Bos taurus TECR (Very-long-chain enoyl-CoA reductase) [Q3ZCD7]

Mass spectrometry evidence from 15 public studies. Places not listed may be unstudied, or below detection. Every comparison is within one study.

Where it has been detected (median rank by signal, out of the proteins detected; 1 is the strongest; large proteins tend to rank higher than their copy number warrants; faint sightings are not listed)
• myoblasts: rank 550 of 4800 (1 study)
• granulosa cells: rank 610 of 4100 (1 study)
• kidney: rank 840 of 5200 (1 study)
• rumen epithelium: rank 910 of 3000 (1 study)
• cumulus cells: rank 910 of 2100 (1 study)
• blastocyst: rank 960 of 2300 (1 study)
• 4-6 cell embryo: rank 830 of 1600 (1 study)
• endometrial epithelial cells: rank 960 of 1700 (1 study)
• corpus luteum: rank 980 of 1700 (1 study)
• embryo: rank 1200 of 1700 (1 study)
• testis: rank 1900 of 4400 (1 study)
• arcuate nucleus: rank 2000 of 4300 (1 study)
• anterior pituitary: rank 2000 of 3800 (1 study)

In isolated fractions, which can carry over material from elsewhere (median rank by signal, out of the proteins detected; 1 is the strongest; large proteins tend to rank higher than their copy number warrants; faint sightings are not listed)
• liver, membranes: rank 120 of 1000 (1 study)
• rod outer segments, membranes: rank 310 of 2900 (1 study)